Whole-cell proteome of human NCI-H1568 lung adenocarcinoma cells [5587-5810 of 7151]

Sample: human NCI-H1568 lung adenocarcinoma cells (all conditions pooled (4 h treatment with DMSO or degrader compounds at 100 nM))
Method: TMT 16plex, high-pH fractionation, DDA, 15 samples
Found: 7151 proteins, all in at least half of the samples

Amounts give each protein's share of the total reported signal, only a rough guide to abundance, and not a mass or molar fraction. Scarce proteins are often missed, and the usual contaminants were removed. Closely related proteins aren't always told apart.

{"Rank": 5587, "Gene": "COMMD6", "Name": "COMM domain-containing protein 6", "Amount (ppm)": 22}
{"Rank": 5588, "Gene": "YIPF4", "Name": "Protein YIPF4", "Amount (ppm)": 22}
{"Rank": 5589, "Gene": "LAPTM4A", "Name": "Lysosomal-associated transmembrane protein 4A", "Amount (ppm)": 22}
{"Rank": 5590, "Gene": "HAUS3", "Name": "HAUS augmin-like complex subunit 3", "Amount (ppm)": 22}
{"Rank": 5591, "Gene": "AMOTL2", "Name": "Angiomotin-like protein 2", "Amount (ppm)": 22}
{"Rank": 5592, "Gene": "CDCA7L", "Name": "Cell division cycle-associated 7-like protein", "Amount (ppm)": 22}
{"Rank": 5593, "Gene": "RPAP1", "Name": "RNA polymerase II-associated protein 1", "Amount (ppm)": 22}
{"Rank": 5594, "Gene": "CRELD1", "Name": "Protein disulfide isomerase CRELD1", "Amount (ppm)": 22}
{"Rank": 5595, "Gene": "ATRIP", "Name": "ATR-interacting protein", "Amount (ppm)": 22}
{"Rank": 5596, "Gene": "SIK1", "Name": "Serine/threonine-protein kinase SIK1", "Amount (ppm)": 22}
{"Rank": 5597, "Gene": "HYI", "Name": "Putative hydroxypyruvate isomerase", "Amount (ppm)": 22}
{"Rank": 5598, "Gene": "CLASRP", "Name": "CLK4-associating serine/arginine rich protein", "Amount (ppm)": 22}
{"Rank": 5599, "Gene": "CIAO3", "Name": "Cytosolic iron-sulfur assembly component 3", "Amount (ppm)": 22}
{"Rank": 5600, "Gene": "RAD54B", "Name": "DNA repair and recombination protein RAD54B", "Amount (ppm)": 22}
{"Rank": 5601, "Gene": "EXPH5", "Name": "Exophilin-5", "Amount (ppm)": 22}
{"Rank": 5602, "Gene": "CSTF2T", "Name": "Cleavage stimulation factor subunit 2 tau variant", "Amount (ppm)": 22}
{"Rank": 5603, "Gene": "FURIN", "Name": "Furin", "Amount (ppm)": 22}
{"Rank": 5604, "Gene": "WWTR1", "Name": "WW domain-containing transcription regulator protein 1", "Amount (ppm)": 22}
{"Rank": 5605, "Gene": "EBP", "Name": "3-beta-hydroxysteroid-Delta(8),Delta(7)-isomerase", "Amount (ppm)": 22}
{"Rank": 5606, "Gene": "TARBP1", "Name": "tRNA (guanosine(18)-2'-O)-methyltransferase TARBP1", "Amount (ppm)": 22}
{"Rank": 5607, "Gene": "MBIP", "Name": "MAP3K12-binding inhibitory protein 1", "Amount (ppm)": 22}
{"Rank": 5608, "Gene": "IL17RA", "Name": "Interleukin-17 receptor A", "Amount (ppm)": 22}
{"Rank": 5609, "Gene": "ATG12", "Name": "Ubiquitin-like protein ATG12", "Amount (ppm)": 21}
{"Rank": 5610, "Gene": "GALNT10", "Name": "Polypeptide N-acetylgalactosaminyltransferase 10", "Amount (ppm)": 21}
{"Rank": 5611, "Gene": "TDRP", "Name": "Testis development-related protein", "Amount (ppm)": 21}
{"Rank": 5612, "Gene": "CENPI", "Name": "Centromere protein I", "Amount (ppm)": 21}
{"Rank": 5613, "Gene": "POLR2J3", "Name": "RNA polymerase II subunit J3", "Amount (ppm)": 21}
{"Rank": 5614, "Gene": "GPAT4", "Name": "Glycerol-3-phosphate acyltransferase 4", "Amount (ppm)": 21}
{"Rank": 5615, "Gene": "UTY", "Name": "Histone demethylase UTY", "Amount (ppm)": 21}
{"Rank": 5616, "Gene": "PLP2", "Name": "Proteolipid protein 2", "Amount (ppm)": 21}
{"Rank": 5617, "Gene": "TUBE1", "Name": "Tubulin epsilon chain", "Amount (ppm)": 21}
{"Rank": 5618, "Gene": "WASF3", "Name": "Actin-binding protein WASF3", "Amount (ppm)": 21}
{"Rank": 5619, "Gene": "SCAI", "Name": "Protein SCAI", "Amount (ppm)": 21}
{"Rank": 5620, "Gene": "TRIM9", "Name": "E3 ubiquitin-protein ligase TRIM9", "Amount (ppm)": 21}
{"Rank": 5621, "Gene": "ACTG1", "Name": "Actin gamma 1", "Amount (ppm)": 21}
{"Rank": 5622, "Gene": "CTDSPL", "Name": "CTD small phosphatase-like protein", "Amount (ppm)": 21}
{"Rank": 5623, "Gene": "MECR", "Name": "Enoyl-[acyl-carrier-protein] reductase, mitochondrial", "Amount (ppm)": 21}
{"Rank": 5624, "Gene": "NHLRC3", "Name": "NHL repeat-containing protein 3", "Amount (ppm)": 21}
{"Rank": 5625, "Gene": "JMJD1C", "Name": "Probable JmjC domain-containing histone demethylation protein 2C", "Amount (ppm)": 21}
{"Rank": 5626, "Gene": "TTC9C", "Name": "Tetratricopeptide repeat protein 9C", "Amount (ppm)": 21}
{"Rank": 5627, "Gene": "KIRREL1", "Name": "Kin of IRRE-like protein 1", "Amount (ppm)": 21}
{"Rank": 5628, "Gene": "NUAK2", "Name": "NUAK family SNF1-like kinase 2", "Amount (ppm)": 21}
{"Rank": 5629, "Gene": "FAM241A", "Name": "Uncharacterized protein FAM241A", "Amount (ppm)": 21}
{"Rank": 5630, "Gene": "STX10", "Name": "Syntaxin-10", "Amount (ppm)": 21}
{"Rank": 5631, "Gene": "HIKESHI", "Name": "Protein Hikeshi", "Amount (ppm)": 21}
{"Rank": 5632, "Gene": "SMAD5", "Name": "Mothers against decapentaplegic homolog 5", "Amount (ppm)": 21}
{"Rank": 5633, "Gene": "UNC119", "Name": "Protein unc-119 homolog A", "Amount (ppm)": 21}
{"Rank": 5634, "Gene": "ODF2L", "Name": "Protein BCAP", "Amount (ppm)": 21}
{"Rank": 5635, "Gene": "GNA12", "Name": "Guanine nucleotide-binding protein subunit alpha-12", "Amount (ppm)": 21}
{"Rank": 5636, "Gene": "TST", "Name": "Thiosulfate sulfurtransferase", "Amount (ppm)": 21}
{"Rank": 5637, "Gene": "MRPL27", "Name": "Large ribosomal subunit protein bL27m", "Amount (ppm)": 21}
{"Rank": 5638, "Gene": "PCMTD1", "Name": "Protein-L-isoaspartate O-methyltransferase domain-containing protein 1", "Amount (ppm)": 21}
{"Rank": 5639, "Gene": "FAM120B", "Name": "Constitutive coactivator of peroxisome proliferator-activated receptor gamma", "Amount (ppm)": 21}
{"Rank": 5640, "Gene": "VMA21", "Name": "Vacuolar ATPase assembly integral membrane protein VMA21", "Amount (ppm)": 21}
{"Rank": 5641, "Gene": "PPP2R2D", "Name": "Serine/threonine-protein phosphatase 2A 55 kDa regulatory subunit B delta isoform", "Amount (ppm)": 21}
{"Rank": 5642, "Gene": "SSR3", "Name": "Translocon-associated protein subunit gamma", "Amount (ppm)": 21}
{"Rank": 5643, "Gene": "STK25", "Name": "Serine/threonine-protein kinase 25", "Amount (ppm)": 21}
{"Rank": 5644, "Gene": "MRM2", "Name": "rRNA methyltransferase 2, mitochondrial", "Amount (ppm)": 21}
{"Rank": 5645, "Gene": "MAPK9", "Name": "Mitogen-activated protein kinase 9", "Amount (ppm)": 21}
{"Rank": 5646, "Gene": "TMEM14C", "Name": "Transmembrane protein 14C", "Amount (ppm)": 21}
{"Rank": 5647, "Gene": "SDR39U1", "Name": "Epimerase family protein SDR39U1", "Amount (ppm)": 21}
{"Rank": 5648, "Gene": "ARK2N", "Name": "Protein ARK2N", "Amount (ppm)": 21}
{"Rank": 5649, "Gene": "PHF21A", "Name": "PHD finger protein 21A", "Amount (ppm)": 21}
{"Rank": 5650, "Gene": "CUTA", "Name": "Protein CutA", "Amount (ppm)": 21}
{"Rank": 5651, "Gene": "COX20", "Name": "Cytochrome c oxidase assembly protein COX20, mitochondrial", "Amount (ppm)": 21}
{"Rank": 5652, "Gene": "ATG2A", "Name": "Autophagy-related protein 2 homolog A", "Amount (ppm)": 21}
{"Rank": 5653, "Gene": "SERINC5", "Name": "Serine incorporator 5", "Amount (ppm)": 21}
{"Rank": 5654, "Gene": "PSMB9", "Name": "Proteasome subunit beta type-9", "Amount (ppm)": 21}
{"Rank": 5655, "Gene": "C11orf52", "Name": "Uncharacterized protein C11orf52", "Amount (ppm)": 21}
{"Rank": 5656, "Gene": "PRSS23", "Name": "Serine protease 23", "Amount (ppm)": 21}
{"Rank": 5657, "Gene": "FER", "Name": "Tyrosine-protein kinase Fer", "Amount (ppm)": 21}
{"Rank": 5658, "Gene": "VPS26C", "Name": "Vacuolar protein sorting-associated protein 26C", "Amount (ppm)": 21}
{"Rank": 5659, "Gene": "FBXL6", "Name": "F-box/LRR-repeat protein 6", "Amount (ppm)": 21}
{"Rank": 5660, "Gene": "MARCHF6", "Name": "E3 ubiquitin-protein ligase MARCHF6", "Amount (ppm)": 21}
{"Rank": 5661, "Gene": "THNSL1", "Name": "Threonine synthase-like 1", "Amount (ppm)": 21}
{"Rank": 5662, "Gene": "PIP4K2A", "Name": "Phosphatidylinositol 5-phosphate 4-kinase type-2 alpha", "Amount (ppm)": 21}
{"Rank": 5663, "Gene": "ZNF331", "Name": "Zinc finger protein 331", "Amount (ppm)": 21}
{"Rank": 5664, "Gene": "NFIL3", "Name": "Nuclear factor interleukin-3-regulated protein", "Amount (ppm)": 21}
{"Rank": 5665, "Gene": "FCF1", "Name": "rRNA-processing protein FCF1 homolog", "Amount (ppm)": 21}
{"Rank": 5666, "Gene": "PLXNB1", "Name": "Plexin-B1", "Amount (ppm)": 21}
{"Rank": 5667, "Gene": "ST7", "Name": "Suppressor of tumorigenicity 7 protein", "Amount (ppm)": 21}
{"Rank": 5668, "Gene": "SLC1A6", "Name": "Excitatory amino acid transporter 4", "Amount (ppm)": 21}
{"Rank": 5669, "Gene": "KLHL22", "Name": "Kelch-like protein 22", "Amount (ppm)": 21}
{"Rank": 5670, "Gene": "CSGALNACT2", "Name": "Chondroitin sulfate N-acetylgalactosaminyltransferase 2", "Amount (ppm)": 21}
{"Rank": 5671, "Gene": "STEAP4", "Name": "Metalloreductase STEAP4", "Amount (ppm)": 21}
{"Rank": 5672, "Gene": "NDUFB1", "Name": "NADH dehydrogenase [ubiquinone] 1 beta subcomplex subunit 1", "Amount (ppm)": 21}
{"Rank": 5673, "Gene": "LIPA", "Name": "Lysosomal acid lipase/cholesteryl ester hydrolase", "Amount (ppm)": 21}
{"Rank": 5674, "Gene": "TTC8", "Name": "Tetratricopeptide repeat protein 8", "Amount (ppm)": 21}
{"Rank": 5675, "Gene": "SCAMP2", "Name": "Secretory carrier-associated membrane protein 2", "Amount (ppm)": 21}
{"Rank": 5676, "Gene": "ARHGEF17", "Name": "Rho guanine nucleotide exchange factor 17", "Amount (ppm)": 21}
{"Rank": 5677, "Gene": "GIGYF1", "Name": "GRB10-interacting GYF protein 1", "Amount (ppm)": 21}
{"Rank": 5678, "Gene": "MCCC1", "Name": "Methylcrotonoyl-CoA carboxylase subunit alpha, mitochondrial", "Amount (ppm)": 21}
{"Rank": 5679, "Gene": "AP4M1", "Name": "AP-4 complex subunit mu-1", "Amount (ppm)": 21}
{"Rank": 5680, "Gene": "C1orf198", "Name": "Uncharacterized protein C1orf198", "Amount (ppm)": 21}
{"Rank": 5681, "Gene": "MT-CO1", "Name": "Cytochrome c oxidase subunit 1", "Amount (ppm)": 21}
{"Rank": 5682, "Gene": "TONSL", "Name": "Tonsoku-like protein", "Amount (ppm)": 21}
{"Rank": 5683, "Gene": "NOCT", "Name": "Nocturnin", "Amount (ppm)": 21}
{"Rank": 5684, "Gene": "DCAF16", "Name": "DDB1- and CUL4-associated factor 16", "Amount (ppm)": 21}
{"Rank": 5685, "Gene": "RNASEH1", "Name": "Ribonuclease H1", "Amount (ppm)": 21}
{"Rank": 5686, "Gene": "FAM32A", "Name": "Protein FAM32A", "Amount (ppm)": 21}
{"Rank": 5687, "Gene": "CEP250", "Name": "Centrosome-associated protein CEP250", "Amount (ppm)": 20}
{"Rank": 5688, "Gene": "GNG5", "Name": "Guanine nucleotide-binding protein G(I)/G(S)/G(O) subunit gamma-5", "Amount (ppm)": 20}
{"Rank": 5689, "Gene": "C2orf15", "Name": "Uncharacterized protein C2orf15", "Amount (ppm)": 20}
{"Rank": 5690, "Gene": "ADAT3", "Name": "Probable inactive tRNA-specific adenosine deaminase-like protein 3", "Amount (ppm)": 20}
{"Rank": 5691, "Gene": "MAP2K5", "Name": "Dual specificity mitogen-activated protein kinase kinase 5", "Amount (ppm)": 20}
{"Rank": 5692, "Gene": "TIMM29", "Name": "Mitochondrial import inner membrane translocase subunit Tim29", "Amount (ppm)": 20}
{"Rank": 5693, "Gene": "RBIS", "Name": "Ribosomal biogenesis factor", "Amount (ppm)": 20}
{"Rank": 5694, "Gene": "WASHC2C", "Name": "WASH complex subunit 2C", "Amount (ppm)": 20}
{"Rank": 5695, "Gene": "DERL2", "Name": "Derlin-2", "Amount (ppm)": 20}
{"Rank": 5696, "Gene": "GGNBP2", "Name": "Gametogenetin-binding protein 2", "Amount (ppm)": 20}
{"Rank": 5697, "Gene": "CDK4", "Name": "Cyclin-dependent kinase 4", "Amount (ppm)": 20}
{"Rank": 5698, "Gene": "CT83", "Name": "Kita-kyushu lung cancer antigen 1", "Amount (ppm)": 20}
{"Rank": 5699, "Gene": "BLOC1S2", "Name": "Biogenesis of lysosome-related organelles complex 1 subunit 2", "Amount (ppm)": 20}
{"Rank": 5700, "Gene": "UBIAD1", "Name": "UbiA prenyltransferase domain-containing protein 1", "Amount (ppm)": 20}
{"Rank": 5701, "Gene": "SLC6A9", "Name": "Sodium- and chloride-dependent glycine transporter 1", "Amount (ppm)": 20}
{"Rank": 5702, "Gene": "COA3", "Name": "Cytochrome c oxidase assembly factor 3 homolog, mitochondrial", "Amount (ppm)": 20}
{"Rank": 5703, "Gene": "NEB", "Name": "Nebulin", "Amount (ppm)": 20}
{"Rank": 5704, "Gene": "BRCA2", "Name": "Breast cancer type 2 susceptibility protein", "Amount (ppm)": 20}
{"Rank": 5705, "Gene": "ARL6IP6", "Name": "ADP-ribosylation factor-like protein 6-interacting protein 6", "Amount (ppm)": 20}
{"Rank": 5706, "Gene": "MELK", "Name": "Maternal embryonic leucine zipper kinase", "Amount (ppm)": 20}
{"Rank": 5707, "Gene": "COMMD8", "Name": "COMM domain-containing protein 8", "Amount (ppm)": 20}
{"Rank": 5708, "Gene": "AP5S1", "Name": "AP-5 complex subunit sigma-1", "Amount (ppm)": 20}
{"Rank": 5709, "Gene": "GRAMD2B", "Name": "GRAM domain-containing protein 2B", "Amount (ppm)": 20}
{"Rank": 5710, "Gene": "CRIPT", "Name": "Cysteine-rich PDZ-binding protein", "Amount (ppm)": 20}
{"Rank": 5711, "Gene": "NADK", "Name": "NAD kinase", "Amount (ppm)": 20}
{"Rank": 5712, "Gene": "NOL3", "Name": "Nucleolar protein 3", "Amount (ppm)": 20}
{"Rank": 5713, "Gene": "GALNT12", "Name": "Polypeptide N-acetylgalactosaminyltransferase 12", "Amount (ppm)": 20}
{"Rank": 5714, "Gene": "FCHSD2", "Name": "F-BAR and double SH3 domains protein 2", "Amount (ppm)": 20}
{"Rank": 5715, "Gene": "TFE3", "Name": "Transcription factor E3", "Amount (ppm)": 20}
{"Rank": 5716, "Gene": "COQ6", "Name": "Ubiquinone biosynthesis monooxygenase COQ6, mitochondrial", "Amount (ppm)": 20}
{"Rank": 5717, "Gene": "ZWINT", "Name": "Outer kinetochore KNL1 complex subunit ZWINT", "Amount (ppm)": 20}
{"Rank": 5718, "Gene": "SIRT3", "Name": "NAD-dependent protein deacetylase sirtuin-3, mitochondrial", "Amount (ppm)": 20}
{"Rank": 5719, "Gene": "UBC", "Name": "Polyubiquitin-C", "Amount (ppm)": 20}
{"Rank": 5720, "Gene": "MANBA", "Name": "Beta-mannosidase", "Amount (ppm)": 20}
{"Rank": 5721, "Gene": "MZT2B/MZT2A", "Name": "Mitotic-spindle organizing protein 2B", "Amount (ppm)": 20}
{"Rank": 5722, "Gene": "DUS1L", "Name": "tRNA-dihydrouridine(16/17) synthase [NAD(P)(+)]-like", "Amount (ppm)": 20}
{"Rank": 5723, "Gene": "SMAD3", "Name": "Mothers against decapentaplegic homolog 3", "Amount (ppm)": 20}
{"Rank": 5724, "Gene": "L3HYPDH", "Name": "Trans-3-hydroxy-L-proline dehydratase", "Amount (ppm)": 20}
{"Rank": 5725, "Gene": "SLC67A1", "Name": "Solute carrier family 67 member A1", "Amount (ppm)": 20}
{"Rank": 5726, "Gene": "TMCC3", "Name": "Transmembrane and coiled-coil domain protein 3", "Amount (ppm)": 20}
{"Rank": 5727, "Gene": "ERAL1", "Name": "GTPase Era, mitochondrial", "Amount (ppm)": 20}
{"Rank": 5728, "Gene": "DDX60L", "Name": "Probable ATP-dependent RNA helicase DDX60-like", "Amount (ppm)": 20}
{"Rank": 5729, "Gene": "TENT5A", "Name": "Terminal nucleotidyltransferase 5A", "Amount (ppm)": 20}
{"Rank": 5730, "Gene": "PAQR7", "Name": "Membrane progestin receptor alpha", "Amount (ppm)": 20}
{"Rank": 5731, "Gene": "SLC39A14", "Name": "Metal cation symporter ZIP14", "Amount (ppm)": 20}
{"Rank": 5732, "Gene": "SLC11A2", "Name": "Natural resistance-associated macrophage protein 2", "Amount (ppm)": 20}
{"Rank": 5733, "Gene": "TMEM67", "Name": "Meckelin", "Amount (ppm)": 20}
{"Rank": 5734, "Gene": "TRIM13", "Name": "E3 ubiquitin-protein ligase TRIM13", "Amount (ppm)": 20}
{"Rank": 5735, "Gene": "SLFN13", "Name": "Schlafen family member 13", "Amount (ppm)": 20}
{"Rank": 5736, "Gene": "CCDC167", "Name": "Coiled-coil domain-containing protein 167", "Amount (ppm)": 20}
{"Rank": 5737, "Gene": "SLC35F2", "Name": "Solute carrier family 35 member F2", "Amount (ppm)": 20}
{"Rank": 5738, "Gene": "NRF1", "Name": "Nuclear respiratory factor 1", "Amount (ppm)": 20}
{"Rank": 5739, "Gene": "NCOA4", "Name": "Nuclear receptor coactivator 4", "Amount (ppm)": 20}
{"Rank": 5740, "Gene": "TNIP1", "Name": "TNFAIP3-interacting protein 1", "Amount (ppm)": 20}
{"Rank": 5741, "Gene": "OAS3", "Name": "2'-5'-oligoadenylate synthase 3", "Amount (ppm)": 20}
{"Rank": 5742, "Gene": "ANKRD2", "Name": "Ankyrin repeat domain-containing protein 2", "Amount (ppm)": 20}
{"Rank": 5743, "Gene": "CXorf38", "Name": "Uncharacterized protein CXorf38", "Amount (ppm)": 20}
{"Rank": 5744, "Gene": "CHKA", "Name": "Choline kinase alpha", "Amount (ppm)": 20}
{"Rank": 5745, "Gene": "ZFYVE1", "Name": "Zinc finger FYVE domain-containing protein 1", "Amount (ppm)": 20}
{"Rank": 5746, "Gene": "DAPP1", "Name": "Dual adapter for phosphotyrosine and 3-phosphotyrosine and 3-phosphoinositide", "Amount (ppm)": 20}
{"Rank": 5747, "Gene": "TRIM59/IFT80", "Name": "Tripartite motif-containing protein 59", "Amount (ppm)": 20}
{"Rank": 5748, "Gene": "TEC", "Name": "Tyrosine-protein kinase Tec", "Amount (ppm)": 20}
{"Rank": 5749, "Gene": "JTB", "Name": "Protein JTB", "Amount (ppm)": 20}
{"Rank": 5750, "Gene": "SIPA1L3", "Name": "Signal-induced proliferation-associated 1-like protein 3", "Amount (ppm)": 20}
{"Rank": 5751, "Gene": "PSD4", "Name": "PH and SEC7 domain-containing protein 4", "Amount (ppm)": 20}
{"Rank": 5752, "Gene": "SRR", "Name": "Serine racemase", "Amount (ppm)": 19}
{"Rank": 5753, "Gene": "ADISSP", "Name": "Adipose-secreted signaling protein", "Amount (ppm)": 19}
{"Rank": 5754, "Gene": "RUNDC1", "Name": "RUN domain-containing protein 1", "Amount (ppm)": 19}
{"Rank": 5755, "Gene": "BLOC1S3", "Name": "Biogenesis of lysosome-related organelles complex 1 subunit 3", "Amount (ppm)": 19}
{"Rank": 5756, "Gene": "RETREG1", "Name": "Reticulophagy regulator 1", "Amount (ppm)": 19}
{"Rank": 5757, "Gene": "MRGBP", "Name": "MRG/MORF4L-binding protein", "Amount (ppm)": 19}
{"Rank": 5758, "Gene": "GFOD2", "Name": "Glucose-fructose oxidoreductase domain-containing protein 2", "Amount (ppm)": 19}
{"Rank": 5759, "Gene": "TUBGCP6", "Name": "Gamma-tubulin complex component 6", "Amount (ppm)": 19}
{"Rank": 5760, "Gene": "MYCBP2", "Name": "E3 ubiquitin-protein ligase MYCBP2", "Amount (ppm)": 19}
{"Rank": 5761, "Gene": "SLCO4A1", "Name": "Solute carrier organic anion transporter family member 4A1", "Amount (ppm)": 19}
{"Rank": 5762, "Gene": "NHS", "Name": "Actin remodeling regulator NHS", "Amount (ppm)": 19}
{"Rank": 5763, "Gene": "DAXX", "Name": "Death domain-associated protein 6", "Amount (ppm)": 19}
{"Rank": 5764, "Gene": "TICAM1", "Name": "TIR domain-containing adapter molecule 1", "Amount (ppm)": 19}
{"Rank": 5765, "Gene": "MRFAP1", "Name": "MORF4 family-associated protein 1", "Amount (ppm)": 19}
{"Rank": 5766, "Gene": "TMEM205", "Name": "Transmembrane protein 205", "Amount (ppm)": 19}
{"Rank": 5767, "Gene": "CHMP6", "Name": "Charged multivesicular body protein 6", "Amount (ppm)": 19}
{"Rank": 5768, "Gene": "MYADM", "Name": "Myeloid-associated differentiation marker", "Amount (ppm)": 19}
{"Rank": 5769, "Gene": "SNAPIN", "Name": "SNARE-associated protein Snapin", "Amount (ppm)": 19}
{"Rank": 5770, "Gene": "PRR14L", "Name": "Protein PRR14L", "Amount (ppm)": 19}
{"Rank": 5771, "Gene": "IMUP", "Name": "Immortalization up-regulated protein", "Amount (ppm)": 19}
{"Rank": 5772, "Gene": "PAFAH2", "Name": "Platelet-activating factor acetylhydrolase 2, cytoplasmic", "Amount (ppm)": 19}
{"Rank": 5773, "Gene": "DHRS13", "Name": "Dehydrogenase/reductase SDR family member 13", "Amount (ppm)": 19}
{"Rank": 5774, "Gene": "BAG4", "Name": "BAG family molecular chaperone regulator 4", "Amount (ppm)": 19}
{"Rank": 5775, "Gene": "CORO2B", "Name": "Coronin-2B", "Amount (ppm)": 19}
{"Rank": 5776, "Gene": "BSDC1", "Name": "BSD domain-containing protein 1", "Amount (ppm)": 19}
{"Rank": 5777, "Gene": "TSPYL4", "Name": "Testis-specific Y-encoded-like protein 4", "Amount (ppm)": 19}
{"Rank": 5778, "Gene": "CLDN7", "Name": "Claudin-7", "Amount (ppm)": 19}
{"Rank": 5779, "Gene": "TMSB4X", "Name": "Thymosin beta-4", "Amount (ppm)": 19}
{"Rank": 5780, "Gene": "LZTR1", "Name": "Leucine-zipper-like transcriptional regulator 1", "Amount (ppm)": 19}
{"Rank": 5781, "Gene": "C15orf40", "Name": "UPF0235 protein C15orf40", "Amount (ppm)": 19}
{"Rank": 5782, "Gene": "ZNF593", "Name": "Zinc finger protein 593", "Amount (ppm)": 19}
{"Rank": 5783, "Gene": "SLC35A1", "Name": "CMP-sialic acid transporter", "Amount (ppm)": 19}
{"Rank": 5784, "Gene": "PFKFB3", "Name": "6-phosphofructo-2-kinase/fructose-2,6-bisphosphatase 3", "Amount (ppm)": 19}
{"Rank": 5785, "Gene": "INTS6L", "Name": "Integrator complex subunit 6-like", "Amount (ppm)": 19}
{"Rank": 5786, "Gene": "DNMT3B", "Name": "DNA (cytosine-5)-methyltransferase 3B", "Amount (ppm)": 19}
{"Rank": 5787, "Gene": "PEX11A", "Name": "Peroxisomal membrane protein 11A", "Amount (ppm)": 19}
{"Rank": 5788, "Gene": "PABIR2", "Name": "PABIR family member 2", "Amount (ppm)": 19}
{"Rank": 5789, "Gene": "INPP5K", "Name": "Inositol polyphosphate 5-phosphatase K", "Amount (ppm)": 19}
{"Rank": 5790, "Gene": "PPP1CC", "Name": "Serine/threonine-protein phosphatase PP1-gamma catalytic subunit", "Amount (ppm)": 19}
{"Rank": 5791, "Gene": "IQSEC1/IQSEC2", "Name": "IQ motif and SEC7 domain-containing protein 1", "Amount (ppm)": 19}
{"Rank": 5792, "Gene": "TDG", "Name": "G/T mismatch-specific thymine DNA glycosylase", "Amount (ppm)": 19}
{"Rank": 5793, "Gene": "FBXO4", "Name": "F-box only protein 4", "Amount (ppm)": 19}
{"Rank": 5794, "Gene": "QSOX1", "Name": "Sulfhydryl oxidase 1", "Amount (ppm)": 19}
{"Rank": 5795, "Gene": "SLC30A6", "Name": "Zinc transporter 6", "Amount (ppm)": 19}
{"Rank": 5796, "Gene": "TP53", "Name": "Cellular tumor antigen p53", "Amount (ppm)": 19}
{"Rank": 5797, "Gene": "USP32", "Name": "Ubiquitin carboxyl-terminal hydrolase 32", "Amount (ppm)": 19}
{"Rank": 5798, "Gene": "POGLUT1", "Name": "Protein O-glucosyltransferase 1", "Amount (ppm)": 19}
{"Rank": 5799, "Gene": "RAD17", "Name": "Cell cycle checkpoint protein RAD17", "Amount (ppm)": 19}
{"Rank": 5800, "Gene": "FANCA", "Name": "Fanconi anemia group A protein", "Amount (ppm)": 19}
{"Rank": 5801, "Gene": "CUTC", "Name": "Copper homeostasis protein cutC homolog", "Amount (ppm)": 19}
{"Rank": 5802, "Gene": "COX17", "Name": "Cytochrome c oxidase copper chaperone", "Amount (ppm)": 19}
{"Rank": 5803, "Gene": "RHBDD2", "Name": "Rhomboid domain-containing protein 2", "Amount (ppm)": 19}
{"Rank": 5804, "Gene": "SHPK", "Name": "Sedoheptulokinase", "Amount (ppm)": 19}
{"Rank": 5805, "Gene": "FUT11", "Name": "GDP-fucose protein O-fucosyltransferase 4", "Amount (ppm)": 19}
{"Rank": 5806, "Gene": "GPRASP2", "Name": "G-protein coupled receptor-associated sorting protein 2", "Amount (ppm)": 19}
{"Rank": 5807, "Gene": "CFAP36", "Name": "Cilia- and flagella-associated protein 36", "Amount (ppm)": 19}
{"Rank": 5808, "Gene": "WDR19", "Name": "WD repeat-containing protein 19", "Amount (ppm)": 19}
{"Rank": 5809, "Gene": "TMEM63B", "Name": "Mechanosensitive cation channel TMEM63B", "Amount (ppm)": 19}
{"Rank": 5810, "Gene": "REXO1", "Name": "RNA exonuclease 1 homolog", "Amount (ppm)": 19}